## Ovis aries TXN, Thioredoxin [P50413]

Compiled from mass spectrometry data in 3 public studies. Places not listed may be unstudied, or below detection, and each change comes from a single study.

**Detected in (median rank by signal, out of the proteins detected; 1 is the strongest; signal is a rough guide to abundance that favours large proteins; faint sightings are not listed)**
• liver: no. 250 of 3400 (1 study)
• lymphatic muscle cells: no. 230 of 770 (1 study)

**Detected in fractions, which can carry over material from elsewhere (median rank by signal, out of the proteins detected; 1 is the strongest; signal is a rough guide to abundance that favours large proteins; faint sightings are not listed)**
• amniotic epithelial cells, microvesicle-depleted culture medium: no. 120 of 2100 (1 study)
• amniotic epithelial cells, culture medium: no. 200 of 2400 (1 study)